pea15 – Astrocytic phosphoprotein PEA-15, Danio rerio

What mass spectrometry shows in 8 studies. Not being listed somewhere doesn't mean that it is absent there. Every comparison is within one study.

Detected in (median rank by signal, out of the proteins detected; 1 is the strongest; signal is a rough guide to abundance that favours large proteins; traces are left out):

  telencephalon [no. 360 of 700 (1 study)]
  heart [no. 680 of 1200 (1 study)]
  eye [no. 1600 of 2700 (1 study)]
  ventricle [no. 2200 of 5000 (1 study)]
  atrium [no. 2400 of 5300 (1 study)]
  larva [no. 2900 of 6000 (1 study)]
  PAC2 cells [no. 3200 of 6400 (1 study)]
  liver [no. 3200 of 5200 (1 study)]

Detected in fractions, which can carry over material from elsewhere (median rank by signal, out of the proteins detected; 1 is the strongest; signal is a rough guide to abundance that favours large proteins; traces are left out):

  lens, cortex [no. 460 of 1600 (1 study)]

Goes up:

  whole eyes of adult zebrafish; bbs1 knockout vs wild type: 4.7-fold (n=4)